Title: Proteome of human PC-3 and PC-3M prostate cancer cells, SILAC channels combined [1-328 of 2627]

PC-3 is an androgen-independent human prostate adenocarcinoma cell line derived from a bone metastasis, and PC-3M is a more metastatic derivative selected from it. The two lines were metabolically labelled with light or heavy amino acids (SILAC), lysed in RIPA buffer, mixed and digested for global protein profiling. Here both lines and both labelling channels are combined into a single protein inventory.

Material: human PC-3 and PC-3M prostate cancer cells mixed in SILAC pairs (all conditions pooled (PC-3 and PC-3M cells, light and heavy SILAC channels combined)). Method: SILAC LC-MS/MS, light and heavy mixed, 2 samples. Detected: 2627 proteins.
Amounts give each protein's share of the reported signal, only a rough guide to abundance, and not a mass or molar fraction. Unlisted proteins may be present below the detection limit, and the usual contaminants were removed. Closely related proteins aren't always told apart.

- HSP90AB1, Heat shock protein HSP 90-beta [P08238]	4%
- ACTB, Actin, cytoplasmic 1 [P60709]	4%
- HSPA8, Heat shock cognate 71 kDa protein [P11142]	2.2%
- ENO1, Alpha-enolase [P06733]	2%
- PLEC, Plectin [Q15149]	2%
- PKM, Pyruvate kinase PKM [P14618]	1.9%
- EEF1A1/EEF1A1P5, Elongation factor 1-alpha 1 [P68104]	1.8%
- TUBA1C, Tubulin alpha-1C chain [Q9BQE3]	1.7%
- GAPDH, Glyceraldehyde-3-phosphate dehydrogenase [P04406]	1.7%
- HSP90AA1, Heat shock protein HSP 90-alpha [P07900]	1.4%
- LDHA, L-lactate dehydrogenase A chain [P00338]	1.4%
- H4C1, Histone H4 [P62805]	1.2%
- PGK1, Phosphoglycerate kinase 1 [P00558]	1.2%
- FLNA, Filamin-A [P21333]	1.1%
- AHNAK, Neuroblast differentiation-associated protein AHNAK [Q09666]	1.1%
- VIM, Vimentin [P08670]	1%
- TUBB4B, Tubulin beta-4B chain [P68371]	1%
- ANXA2/ANXA2P2, Annexin A2 [P07355]	0.97%
- PRDX1, Peroxiredoxin-1 [Q06830]	0.92%
- FLNB, Filamin-B [O75369]	0.88%
- HSPD1, 60 kDa heat shock protein, mitochondrial [P10809]	0.81%
- VDAC2, Non-selective voltage-gated ion channel VDAC2 [P45880]	0.79%
- NPM1, Nucleophosmin [P06748]	0.76%
- HSPA5, Endoplasmic reticulum chaperone BiP [P11021]	0.73%
- ALDOA, Fructose-bisphosphate aldolase A [P04075]	0.72%
- EEF2, Elongation factor 2 [P13639]	0.72%
- HSP90B1, Endoplasmin [P14625]	0.71%
- PRDX6, Peroxiredoxin-6 [P30041]	0.7%
- NCL, Nucleolin [P19338]	0.63%
- MSN, Moesin [P26038]	0.58%
- CLTC, Clathrin heavy chain 1 [Q00610]	0.58%
- VCL, Vinculin [P18206]	0.57%
- YWHAZ, 14-3-3 protein zeta/delta [P63104]	0.56%
- PFN1, Profilin-1 [P07737]	0.55%
- HNRNPA2B1, Heterogeneous nuclear ribonucleoproteins A2/B1 [P22626]	0.53%
- H2AC14/H2AC12/H2AJ/…, Histone H2A type 1-J [Q99878]	0.53%
- PPIA, Peptidyl-prolyl cis-trans isomerase A [P62937]	0.52%
- H3-7, Histone H3-7 [Q5TEC6]	0.51%
- HNRNPU, Heterogeneous nuclear ribonucleoprotein U [Q00839]	0.51%
- MYH9, Myosin-9 [P35579]	0.5%
- HSPA1B/HSPA1A, Heat shock 70 kDa protein 1B [P0DMV9]	0.5%
- LMNA, Prelamin-A/C [P02545]	0.49%
- CALR, Calreticulin [P27797]	0.48%
- LGALS1, Galectin-1 [P09382]	0.47%
- LDHB, L-lactate dehydrogenase B chain [P07195]	0.44%
- RAN, GTP-binding nuclear protein Ran [P62826]	0.44%
- HSPA9, Stress-70 protein, mitochondrial [P38646]	0.43%
- EIF4A1, Eukaryotic initiation factor 4A-I [P60842]	0.43%
- TUBB, Tubulin beta chain [P07437]	0.4%
- CSE1L, Exportin-2 [P55060]	0.37%
- NME2, Nucleoside diphosphate kinase B [P22392]	0.37%
- H2BC13/H2BC14/H2BC15/…, Histone H2B type 1-L [Q99880]	0.37%
- PYGB, Glycogen phosphorylase, brain form [P11216]	0.37%
- CFL1, Cofilin-1 [P23528]	0.37%
- HNRNPK, Heterogeneous nuclear ribonucleoprotein K [P61978]	0.36%
- RPS27A/UBA52, Ubiquitin-ribosomal protein eS31 fusion protein [P62979]	0.36%
- TPI1, Triosephosphate isomerase [P60174]	0.35%
- ACTN1, Alpha-actinin-1 [P12814]	0.34%
- EEF1G, Elongation factor 1-gamma [P26641]	0.34%
- HSPA6/HSPA7, Heat shock 70 kDa protein 6 [P17066]	0.33%
- DYNC1H1, Cytoplasmic dynein 1 heavy chain 1 [Q14204]	0.32%
- SLC25A5, ADP/ATP translocase 2 [P05141]	0.31%
- PDIA3, Protein disulfide-isomerase A3 [P30101]	0.31%
- TKT, Transketolase [P29401]	0.3%
- RACK1, Small ribosomal subunit protein RACK1 [P63244]	0.29%
- VCP, Transitional endoplasmic reticulum ATPase [P55072]	0.28%
- FSCN1, Fascin [Q16658]	0.27%
- PARP1, Poly [ADP-ribose] polymerase 1 [P09874]	0.27%
- RPS8, Small ribosomal subunit protein eS8 [P62241]	0.27%
- RPL13, Large ribosomal subunit protein eL13 [P26373]	0.27%
- CCT8, T-complex protein 1 subunit theta [P50990]	0.26%
- FABP5, Fatty acid-binding protein 5 [Q01469]	0.26%
- ATP5F1B, ATP synthase F(1) complex subunit beta, mitochondrial [P06576]	0.26%
- UBA1, Ubiquitin-like modifier-activating enzyme 1 [P22314]	0.26%
- KRT19, Keratin, type I cytoskeletal 19 [P08727]	0.26%
- FASN, Fatty acid synthase [P49327]	0.26%
- H1-2, Histone H1.2 [P16403]	0.25%
- RPS4X, Small ribosomal subunit protein eS4, X isoform [P62701]	0.25%
- RPL6, Large ribosomal subunit protein eL6 [Q02878]	0.24%
- RPL4, Large ribosomal subunit protein uL4 [P36578]	0.24%
- PDIA4, Protein disulfide-isomerase A4 [P13667]	0.24%
- RPS9, Small ribosomal subunit protein uS4 [P46781]	0.23%
- CCT2, T-complex protein 1 subunit beta [P78371]	0.23%
- P4HB, Protein disulfide-isomerase [P07237]	0.23%
- DDX5, Probable ATP-dependent RNA helicase DDX5 [P17844]	0.21%
- RPS6, Small ribosomal subunit protein eS6 [P62753]	0.21%
- RPL18, Large ribosomal subunit protein eL18 [Q07020]	0.21%
- HNRNPA1/HNRNPA1L2, Heterogeneous nuclear ribonucleoprotein A1 [P09651]	0.2%
- HNRNPM, Heterogeneous nuclear ribonucleoprotein M [P52272]	0.2%
- TAGLN2, Transgelin-2 [P37802]	0.2%
- RPS3, Small ribosomal subunit protein uS3 [P23396]	0.2%
- HSPB1, Heat shock protein beta-1 [P04792]	0.2%
- NONO, Non-POU domain-containing octamer-binding protein [Q15233]	0.19%
- CCT3, T-complex protein 1 subunit gamma [P49368]	0.19%
- ACTN4, Alpha-actinin-4 [O43707]	0.19%
- HNRNPR, Heterogeneous nuclear ribonucleoprotein R [O43390]	0.18%
- EPRS1, Bifunctional glutamate/proline--tRNA ligase [P07814]	0.18%
- ILF3, Interleukin enhancer-binding factor 3 [Q12906]	0.18%
- ATP5F1A, ATP synthase F(1) complex subunit alpha, mitochondrial [P25705]	0.18%
- KRT8, Keratin, type II cytoskeletal 8 [P05787]	0.18%
- MDH2, Malate dehydrogenase, mitochondrial [P40926]	0.17%
- PAICS, Bifunctional phosphoribosylaminoimidazole carboxylase/phosphoribosylaminoimidazole succinocarboxamide synthetase [P22234]	0.17%
- RPL7, Large ribosomal subunit protein uL30 [P18124]	0.17%
- AHCY, Adenosylhomocysteinase [P23526]	0.17%
- CCT4, T-complex protein 1 subunit delta [P50991]	0.17%
- CCT7, T-complex protein 1 subunit eta [Q99832]	0.17%
- ACTBL2, Beta-actin-like protein 2 [Q562R1]	0.16%
- PRDX2, Peroxiredoxin-2 [P32119]	0.16%
- GPI, Glucose-6-phosphate isomerase [P06744]	0.16%
- SFPQ, Splicing factor, proline- and glutamine-rich [P23246]	0.16%
- TXN, Thioredoxin [P10599]	0.16%
- ARF4, ADP-ribosylation factor 4 [P18085]	0.16%
- XRCC6, X-ray repair cross-complementing protein 6 [P12956]	0.16%
- TRIM28, Transcription intermediary factor 1-beta [Q13263]	0.16%
- PABPC1, Polyadenylate-binding protein 1 [P11940]	0.16%
- KRT18, Keratin, type I cytoskeletal 18 [P05783]	0.15%
- HSPA4, Heat shock 70 kDa protein 4 [P34932]	0.15%
- RPL15, Large ribosomal subunit protein eL15 [P61313]	0.15%
- HK1, Hexokinase-1 [P19367]	0.15%
- CLIC1, Chloride intracellular channel protein 1 [O00299]	0.15%
- PA2G4, Proliferation-associated protein 2G4 [Q9UQ80]	0.15%
- MTHFD1, C-1-tetrahydrofolate synthase, cytoplasmic [P11586]	0.15%
- RAB1B, Ras-related protein Rab-1B [Q9H0U4]	0.15%
- GANAB, Neutral alpha-glucosidase AB [Q14697]	0.15%
- RPL3, Large ribosomal subunit protein uL3 [P39023]	0.15%
- PDIA6, Protein disulfide-isomerase A6 [Q15084]	0.14%
- RPL23, Large ribosomal subunit protein uL14 [P62829]	0.14%
- STIP1, Stress-induced-phosphoprotein 1 [P31948]	0.14%
- HNRNPH1, Heterogeneous nuclear ribonucleoprotein H [P31943]	0.14%
- HSPH1, Heat shock protein 105 kDa [Q92598]	0.14%
- NPEPPS, Puromycin-sensitive aminopeptidase [P55786]	0.14%
- RPS14, Small ribosomal subunit protein uS11 [P62263]	0.14%
- PTGES3, Prostaglandin E synthase 3 [Q15185]	0.14%
- RPL5, Large ribosomal subunit protein uL18 [P46777]	0.14%
- HNRNPD, Heterogeneous nuclear ribonucleoprotein D0 [Q14103]	0.14%
- RPSA, Small ribosomal subunit protein uS2 [P08865]	0.14%
- TUFM, Elongation factor Tu, mitochondrial [P49411]	0.14%
- HNRNPC, Heterogeneous nuclear ribonucleoproteins C1/C2 [P07910]	0.14%
- CCT5, T-complex protein 1 subunit epsilon [P48643]	0.14%
- CCT6A, T-complex protein 1 subunit zeta [P40227]	0.14%
- KRT7, Keratin, type II cytoskeletal 7 [P08729]	0.13%
- EIF2S1, Eukaryotic translation initiation factor 2 subunit 1 [P05198]	0.13%
- TXNRD1, Thioredoxin reductase 1, cytoplasmic [Q16881]	0.13%
- HNRNPA3, Heterogeneous nuclear ribonucleoprotein A3 [P51991]	0.13%
- TUBA1B, Tubulin alpha-1B chain [P68363]	0.13%
- ALDOC, Fructose-bisphosphate aldolase C [P09972]	0.13%
- FLNC, Filamin-C [Q14315]	0.12%
- TFRC, Transferrin receptor protein 1 [P02786]	0.12%
- RPL7A, Large ribosomal subunit protein eL8 [P62424]	0.12%
- ANXA1, Annexin A1 [P04083]	0.12%
- DDX21, Nucleolar RNA helicase 2 [Q9NR30]	0.12%
- PRKDC, DNA-dependent protein kinase catalytic subunit [P78527]	0.12%
- RPL11, Large ribosomal subunit protein uL5 [P62913]	0.12%
- DDX39B, Spliceosome RNA helicase DDX39B [Q13838]	0.12%
- ATP2A2, Sarcoplasmic/endoplasmic reticulum calcium ATPase 2 [P16615]	0.12%
- RPS16, Small ribosomal subunit protein uS9 [P62249]	0.12%
- SND1, Staphylococcal nuclease domain-containing protein 1 [Q7KZF4]	0.12%
- DHX9, ATP-dependent RNA helicase A [Q08211]	0.12%
- RPL10A, Large ribosomal subunit protein uL1 [P62906]	0.12%
- NUDC, Nuclear migration protein nudC [Q9Y266]	0.11%
- ARHGDIA, Rho GDP-dissociation inhibitor 1 [P52565]	0.11%
- PPA1, Inorganic pyrophosphatase [Q15181]	0.11%
- TARS1, Threonine--tRNA ligase 1, cytoplasmic [P26639]	0.11%
- ARF1/ARF3, ADP-ribosylation factor 1 [P84077]	0.11%
- PGAM1, Phosphoglycerate mutase 1 [P18669]	0.11%
- MAP4, Microtubule-associated protein 4 [P27816]	0.11%
- LMNB1, Lamin-B1 [P20700]	0.11%
- KPNB1, Importin subunit beta-1 [Q14974]	0.11%
- ANXA7, Annexin A7 [P20073]	0.11%
- SYNCRIP, Heterogeneous nuclear ribonucleoprotein Q [O60506]	0.11%
- WDR1, WD repeat-containing protein 1 [O75083]	0.1%
- RPS3A, Small ribosomal subunit protein eS1 [P61247]	0.1%
- VDAC1, Non-selective voltage-gated ion channel VDAC1 [P21796]	0.1%
- PCBP1, Poly(rC)-binding protein 1 [Q15365]	0.1%
- RPL24, Large ribosomal subunit protein eL24 [P83731]	0.1%
- RPL19, Large ribosomal subunit protein eL19 [P84098]	0.1%
- PLS3, Plastin-3 [P13797]	0.1%
- LRPPRC, Leucine-rich PPR motif-containing protein, mitochondrial [P42704]	0.1%
- HSPE1, 10 kDa heat shock protein, mitochondrial [P61604]	0.1%
- PRMT1, Protein arginine N-methyltransferase 1 [Q99873]	0.1%
- HNRNPF, Heterogeneous nuclear ribonucleoprotein F [P52597]	0.1%
- ALDH1A3, Retinaldehyde dehydrogenase 3 [P47895]	0.1%
- EIF2S3/EIF2S3B, Eukaryotic translation initiation factor 2 subunit 3 [P41091]	0.1%
- PSMA6, Proteasome subunit alpha type-6 [P60900]	0.1%
- RPS20, Small ribosomal subunit protein uS10 [P60866]	0.099%
- RPS2, Small ribosomal subunit protein uS5 [P15880]	0.099%
- LRRC59, Leucine-rich repeat-containing protein 59 [Q96AG4]	0.098%
- YWHAE, 14-3-3 protein epsilon [P62258]	0.098%
- UCHL1, Ubiquitin carboxyl-terminal hydrolase isozyme L1 [P09936]	0.097%
- CAP1, Adenylyl cyclase-associated protein 1 [Q01518]	0.095%
- RPS11, Small ribosomal subunit protein uS17 [P62280]	0.095%
- TOP1, DNA topoisomerase 1 [P11387]	0.094%
- TCP1, T-complex protein 1 subunit alpha [P17987]	0.094%
- IPO5, Importin-5 [O00410]	0.094%
- ANXA5, Annexin A5 [P08758]	0.094%
- IMPDH2, Inosine-5'-monophosphate dehydrogenase 2 [P12268]	0.093%
- PARK7, Parkinson disease protein 7 [Q99497]	0.092%
- RPL8, Large ribosomal subunit protein uL2 [P62917]	0.092%
- RPL10, Ribosomal protein L10 [F8W7C6]	0.092%
- NES, Nestin [P48681]	0.09%
- RPL18A, Large ribosomal subunit protein eL20 [Q02543]	0.09%
- MDH1, Malate dehydrogenase, cytoplasmic [P40925]	0.089%
- GOT2, Aspartate aminotransferase, mitochondrial [P00505]	0.089%
- ZYX, Zyxin [Q15942]	0.088%
- RPN1, Dolichyl-diphosphooligosaccharide--protein glycosyltransferase subunit 1 [P04843]	0.087%
- EIF3A, Eukaryotic translation initiation factor 3 subunit A [Q14152]	0.087%
- PRKCSH, Glucosidase 2 subunit beta [P14314]	0.086%
- SEC24C, Protein transport protein Sec24C [P53992]	0.086%
- RBMX/RBMXL1, RNA-binding motif protein, X chromosome [P38159]	0.084%
- RPL22, Large ribosomal subunit protein eL22 [P35268]	0.084%
- EEF1D, Elongation factor 1-delta [P29692]	0.084%
- PSMD2, 26S proteasome non-ATPase regulatory subunit 2 [Q13200]	0.084%
- TRAP1, Heat shock protein 75 kDa, mitochondrial [Q12931]	0.084%
- RPL13A, Large ribosomal subunit protein uL13 [P40429]	0.084%
- HNRNPAB, Heterogeneous nuclear ribonucleoprotein A/B [Q99729]	0.084%
- ATP1A1, Sodium/potassium-transporting ATPase subunit alpha-1 [P05023]	0.083%
- YBX1, Y-box-binding protein 1 [P67809]	0.083%
- FH, Fumarate hydratase, mitochondrial [P07954]	0.082%
- MATR3, Matrin-3 [P43243]	0.082%
- CSTB, Cystatin-B [P04080]	0.081%
- COPA, Coatomer subunit alpha [P53621]	0.081%
- FKBP1A, Peptidyl-prolyl cis-trans isomerase FKBP1A [P62942]	0.08%
- RPL12, Large ribosomal subunit protein uL11 [P30050]	0.08%
- HNRNPA0, Heterogeneous nuclear ribonucleoprotein A0 [Q13151]	0.08%
- CRABP2, Cellular retinoic acid-binding protein 2 [P29373]	0.079%
- PPIB, Peptidyl-prolyl cis-trans isomerase B [P23284]	0.077%
- RAB6A, Ras-related protein Rab-6A [P20340]	0.077%
- CDC37, Hsp90 co-chaperone Cdc37 [Q16543]	0.077%
- RPL14, Large ribosomal subunit protein eL14 [P50914]	0.076%
- YWHAQ, 14-3-3 protein theta [P27348]	0.076%
- HNRNPL, Heterogeneous nuclear ribonucleoprotein L [P14866]	0.074%
- ACOT7, Cytosolic acyl coenzyme A thioester hydrolase [O00154]	0.073%
- SNRNP200, U5 small nuclear ribonucleoprotein 200 kDa helicase [O75643]	0.073%
- PRPF19, Pre-mRNA-processing factor 19 [Q9UMS4]	0.073%
- RPS18, Small ribosomal subunit protein uS13 [P62269]	0.072%
- RPL30, Large ribosomal subunit protein eL30 [P62888]	0.072%
- NARS1, Asparagine--tRNA ligase, cytoplasmic [O43776]	0.072%
- CANX, Calnexin [P27824]	0.072%
- LARS1, Leucine--tRNA ligase, cytoplasmic [Q9P2J5]	0.071%
- FKBP4, Peptidyl-prolyl cis-trans isomerase FKBP4 [Q02790]	0.071%
- ANXA11, Annexin A11 [P50995]	0.071%
- PSMA7, Proteasome subunit alpha type-7 [O14818]	0.07%
- SLC25A3, Solute carrier family 25 member 3 [Q00325]	0.07%
- DDB1, DNA damage-binding protein 1 [Q16531]	0.069%
- RPS27, Small ribosomal subunit protein eS27 [P42677]	0.069%
- EIF3B, Eukaryotic translation initiation factor 3 subunit B [P55884]	0.069%
- PYGL, Glycogen phosphorylase, liver form [P06737]	0.068%
- IQGAP1, Ras GTPase-activating-like protein IQGAP1 [P46940]	0.068%
- PHB2, Prohibitin-2 [Q99623]	0.068%
- G6PD, Glucose-6-phosphate 1-dehydrogenase [P11413]	0.068%
- RPN2, Dolichyl-diphosphooligosaccharide--protein glycosyltransferase subunit 2 [P04844]	0.068%
- EIF2S2, Eukaryotic translation initiation factor 2 subunit 2 [P20042]	0.067%
- RPLP0/RPLP0P6, Large ribosomal subunit protein uL10 [P05388]	0.067%
- CORO1C, Coronin-1C [Q9ULV4]	0.067%
- SPTBN1, Spectrin beta chain, non-erythrocytic 1 [Q01082]	0.067%
- PCNA, Proliferating cell nuclear antigen [P12004]	0.067%
- MYOF, Myoferlin [Q9NZM1]	0.066%
- PRPF8, Pre-mRNA-processing-splicing factor 8 [Q6P2Q9]	0.065%
- XRCC5, X-ray repair cross-complementing protein 5 [P13010]	0.064%
- GSTP1, Glutathione S-transferase P [P09211]	0.064%
- PSMB1, Proteasome subunit beta type-1 [P20618]	0.064%
- GDI2, Rab GDP dissociation inhibitor beta [P50395]	0.064%
- RPS24, Small ribosomal subunit protein eS24 [P62847]	0.064%
- PFKP, ATP-dependent 6-phosphofructokinase, platelet type [Q01813]	0.063%
- SPTAN1, Spectrin alpha chain, non-erythrocytic 1 [Q13813]	0.063%
- KHSRP, Far upstream element-binding protein 2 [Q92945]	0.063%
- RPL23A, Large ribosomal subunit protein uL23 [P62750]	0.063%
- COTL1, Coactosin-like protein [Q14019]	0.063%
- DDX3X/DDX3Y, ATP-dependent RNA helicase DDX3X [O00571]	0.062%
- RSL1D1, Ribosomal L1 domain-containing protein 1 [O76021]	0.062%
- ABCE1, ATP-binding cassette sub-family E member 1 [P61221]	0.062%
- LMNB2, Lamin-B2 [Q03252]	0.062%
- CAD, Multifunctional protein CAD [P27708]	0.062%
- TXNL1, Thioredoxin-like protein 1 [O43396]	0.061%
- PHB1, Prohibitin 1 [P35232]	0.061%
- STRAP, Serine-threonine kinase receptor-associated protein [Q9Y3F4]	0.061%
- APEX1, DNA repair nuclease/redox regulator APEX1 [P27695]	0.06%
- DHX15, ATP-dependent RNA helicase DHX15 [O43143]	0.06%
- IARS1, Isoleucine--tRNA ligase, cytoplasmic [P41252]	0.06%
- SRSF2, Serine/arginine-rich splicing factor 2 [Q01130]	0.059%
- U2AF2, Splicing factor U2AF 65 kDa subunit [P26368]	0.059%
- MIF, Macrophage migration inhibitory factor [P14174]	0.058%
- ACTG1, Actin, cytoplasmic 2 [P63261]	0.058%
- SRM, Spermidine synthase [P19623]	0.057%
- CS, Citrate synthase, mitochondrial [O75390]	0.057%
- RAB7A, Ras-related protein Rab-7a [P51149]	0.057%
- RPS13, Small ribosomal subunit protein uS15 [P62277]	0.057%
- EIF4G1, Eukaryotic translation initiation factor 4 gamma 1 [Q04637]	0.057%
- NME1, Nucleoside diphosphate kinase A [P15531]	0.056%
- SEPTIN9, Septin-9 [Q9UHD8]	0.056%
- SF3B3, Splicing factor 3B subunit 3 [Q15393]	0.056%
- DARS1, Aspartate--tRNA ligase, cytoplasmic [P14868]	0.055%
- AHSA1, Activator of 90 kDa heat shock protein ATPase homolog 1 [O95433]	0.055%
- TXNDC5, Thioredoxin domain-containing protein 5 [Q8NBS9]	0.055%
- EZR, Ezrin [P15311]	0.055%
- FUS, RNA-binding protein FUS [P35637]	0.055%
- RPL27A, Large ribosomal subunit protein uL15 [P46776]	0.055%
- CAND1, Cullin-associated NEDD8-dissociated protein 1 [Q86VP6]	0.055%
- PCBP2, Poly(rC)-binding protein 2 [Q15366]	0.055%
- KARS1, Lysine--tRNA ligase [Q15046]	0.054%
- MARS1, Methionine--tRNA ligase, cytoplasmic [P56192]	0.054%
- ILF2, Interleukin enhancer-binding factor 2 [Q12905]	0.054%
- HADHA, Trifunctional enzyme subunit alpha, mitochondrial [P40939]	0.053%
- EIF3I, Eukaryotic translation initiation factor 3 subunit I [Q13347]	0.053%
- PTBP1, Polypyrimidine tract-binding protein 1 [P26599]	0.052%
- COPB1, Coatomer subunit beta [P53618]	0.052%
- NAP1L1, Nucleosome assembly protein 1-like 1 [P55209]	0.052%
- ACLY, ATP-citrate synthase [P53396]	0.052%
- TLN1, Talin-1 [Q9Y490]	0.052%
- P4HA1, Prolyl 4-hydroxylase subunit alpha-1 [P13674]	0.051%
- HYOU1, Hypoxia up-regulated protein 1 [Q9Y4L1]	0.051%
- PGD, 6-phosphogluconate dehydrogenase, decarboxylating [P52209]	0.05%
- RPL27, Large ribosomal subunit protein eL27 [P61353]	0.05%
- RHOA, Transforming protein RhoA [P61586]	0.05%
- PSMB5, Proteasome subunit beta type-5 [P28074]	0.05%
- AARS1, Alanine--tRNA ligase, cytoplasmic [P49588]	0.05%
- PPP1CB, Serine/threonine-protein phosphatase PP1-beta catalytic subunit [P62140]	0.049%
- PDCD6IP, Programmed cell death 6-interacting protein [Q8WUM4]	0.049%
- DKFZp686J1372, Epididymis luminal protein 189 [Q5HYB6]	0.049%
- RPS7, Small ribosomal subunit protein eS7 [P62081]	0.049%
- RPL35, Large ribosomal subunit protein uL29 [P42766]	0.049%
- RPL9, Large ribosomal subunit protein uL6 [P32969]	0.048%
- ANXA6, Annexin A6 [P08133]	0.048%
- CAPN2, Calpain-2 catalytic subunit [P17655]	0.048%
- GNB1, Guanine nucleotide-binding protein G(I)/G(S)/G(T) subunit beta-1 [P62873]	0.048%
- AKAP12, A-kinase anchor protein 12 [Q02952]	0.048%
- PRDX5, Peroxiredoxin-5, mitochondrial [P30044]	0.048%
- RPL17, Large ribosomal subunit protein uL22 [P18621]	0.047%

The most abundant proteins are chaperones (HSP90, HSC70), glycolytic enzymes (enolase, pyruvate kinase, GAPDH, LDHA, PGK1) and cytoskeletal components, as expected for a cultured carcinoma lysate. Vimentin ranks among the top proteins, in line with the mesenchymal-like character of PC-3 cells. Values are each protein's share of the total intensity, not absolute amounts. Because two related lines are pooled, differences between them cannot be read from this ranking.